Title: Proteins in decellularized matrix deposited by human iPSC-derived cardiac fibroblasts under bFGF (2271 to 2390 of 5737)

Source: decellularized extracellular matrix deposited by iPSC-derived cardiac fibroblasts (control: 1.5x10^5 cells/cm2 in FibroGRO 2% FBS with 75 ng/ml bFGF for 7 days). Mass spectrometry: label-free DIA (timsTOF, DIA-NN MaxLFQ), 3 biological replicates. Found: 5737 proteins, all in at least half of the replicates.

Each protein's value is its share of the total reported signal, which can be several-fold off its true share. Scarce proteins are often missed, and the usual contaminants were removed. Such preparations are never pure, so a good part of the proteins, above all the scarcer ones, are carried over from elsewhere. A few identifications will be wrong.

- FNDC3A [Q9Y2H6] — 42 ppm
- DHX30 [Q7L2E3] — 42 ppm
- FJX1 [Q86VR8] — 42 ppm
- ASCC2 [Q9H1I8] — 42 ppm
- OGA [O60502] — 42 ppm
- PPP4R1 [Q8TF05] — 42 ppm
- GPS1 [Q13098] — 42 ppm
- CLEC11A [Q9Y240] — 42 ppm
- TMEM128 [Q5BJH2] — 42 ppm
- CYP51A1 [Q16850] — 42 ppm
- NDEL1/NDE1 [Q9GZM8] — 42 ppm
- MRPL21 [Q7Z2W9] — 42 ppm
- DNAJC9 [Q8WXX5] — 42 ppm
- TMEM11 [P17152] — 42 ppm
- NCAPG [Q9BPX3] — 42 ppm
- TMA16 [Q96EY4] — 42 ppm
- YY1 [P25490] — 41 ppm
- EIF2B4 [Q9UI10] — 41 ppm
- SCRIB [Q14160] — 41 ppm
- ARID1A [O14497] — 41 ppm
- PPAN [Q9NQ55] — 41 ppm
- TAB2 [Q9NYJ8] — 41 ppm
- PXK [Q7Z7A4] — 41 ppm
- GDI1/GDI2 [P31150] — 41 ppm
- YEATS2 [Q9ULM3] — 41 ppm
- GNG5 [P63218] — 41 ppm
- RALB [P11234] — 41 ppm
- CDC42EP1 [Q00587] — 41 ppm
- NOL9 [Q5SY16] — 41 ppm
- THADA [Q6YHU6] — 41 ppm
- SUPT5H [O00267] — 41 ppm
- PIGK [Q92643] — 41 ppm
- PRCP [P42785] — 41 ppm
- MRC2 [Q9UBG0] — 41 ppm
- SNX3 [O60493] — 41 ppm
- MAIP1 [Q8WWC4] — 41 ppm
- YTHDF2 [Q9Y5A9] — 41 ppm
- CEMIP2 [Q9UHN6] — 41 ppm
- EPG5 [Q9HCE0] — 41 ppm
- MAP2K3 [P46734] — 41 ppm
- VPS33A [Q96AX1] — 41 ppm
- UBE2V1 [Q13404] — 41 ppm
- SLC7A11 [Q9UPY5] — 41 ppm
- MEMO1 [Q9Y316] — 41 ppm
- DDX10 [Q13206] — 41 ppm
- GLT8D2 [Q9H1C3] — 40 ppm
- RRP8 [O43159] — 40 ppm
- CHSY1 [Q86X52] — 40 ppm
- NCEH1 [Q6PIU2] — 40 ppm
- CDC40 [O60508] — 40 ppm
- DYNLT1 [P63172] — 40 ppm
- TUBGCP3 [Q96CW5] — 40 ppm
- AP1B1 [Q10567] — 40 ppm
- EXOC7 [Q9UPT5] — 40 ppm
- LACTB [P83111] — 40 ppm
- CHD1L [Q86WJ1] — 40 ppm
- SLC35B1 [P78383] — 40 ppm
- OPA1 [O60313] — 40 ppm
- GTF2F1 [P35269] — 40 ppm
- RGMB [Q6NW40] — 40 ppm
- KRI1 [Q8N9T8] — 40 ppm
- CLASP1 [Q7Z460] — 40 ppm
- VMA21 [Q3ZAQ7] — 40 ppm
- STIM1 [Q13586] — 40 ppm
- UGGT2 [Q9NYU1] — 40 ppm
- DDX41 [Q9UJV9] — 40 ppm
- TMEM209 [Q96SK2] — 40 ppm
- PACSIN2 [Q9UNF0] — 40 ppm
- PRSS12 [P56730] — 40 ppm
- DHX36 [Q9H2U1] — 40 ppm
- SQLE [Q14534] — 40 ppm
- GBF1 [Q92538] — 40 ppm
- REEP5 [Q00765] — 40 ppm
- MRPL53 [Q96EL3] — 40 ppm
- LYZ [P61626] — 40 ppm
- DDX31 [Q9H8H2] — 40 ppm
- SERPINB7 [O75635] — 40 ppm
- CTDSPL2 [Q05D32] — 40 ppm
- ZMYM3 [Q14202] — 40 ppm
- NSMCE3 [Q96MG7] — 40 ppm
- CSTF2/CSTF2T [P33240] — 39 ppm
- ARGLU1 [Q9NWB6] — 39 ppm
- AGPAT5 [Q9NUQ2] — 39 ppm
- MRPS17 [Q9Y2R5] — 39 ppm
- FECH [P22830] — 39 ppm
- S100A9 [P06702] — 39 ppm
- TOLLIP [Q9H0E2] — 39 ppm
- WDR26 [Q9H7D7] — 39 ppm
- B3GALT6 [Q96L58] — 39 ppm
- PRKAA1 [Q13131] — 39 ppm
- POFUT1 [Q9H488] — 39 ppm
- TOM1L2 [Q6ZVM7] — 39 ppm
- USP5 [P45974] — 39 ppm
- DNTTIP1 [Q9H147] — 39 ppm
- PURB [Q96QR8] — 39 ppm
- RBMS1 [P29558] — 39 ppm
- NLE1 [Q9NVX2] — 39 ppm
- HPRT1 [P00492] — 39 ppm
- MORC2 [Q9Y6X9] — 39 ppm
- ADAM10 [O14672] — 39 ppm
- DNASE1L1 [P49184] — 39 ppm
- CCDC71L [Q8N9Z2] — 39 ppm
- GYS1 [P13807] — 39 ppm
- TBC1D10B [Q4KMP7] — 39 ppm
- HUWE1 [Q7Z6Z7] — 39 ppm
- SEC16A [O15027] — 39 ppm
- SLK [Q9H2G2] — 39 ppm
- POLR2D [O15514] — 39 ppm
- NDUFA11 [Q86Y39] — 39 ppm
- LAMP1 [P11279] — 39 ppm
- ACO1 [P21399] — 38 ppm
- B2M [P61769] — 38 ppm
- PUF60 [Q9UHX1] — 38 ppm
- PRP4K [Q13523] — 38 ppm
- ALG2 [Q9H553] — 38 ppm
- GATAD2B [Q8WXI9] — 38 ppm
- GLE1 [Q53GS7] — 38 ppm
- UCHL1 [P09936] — 38 ppm
- AHSA1 [O95433] — 38 ppm
- INTS3 [Q68E01] — 38 ppm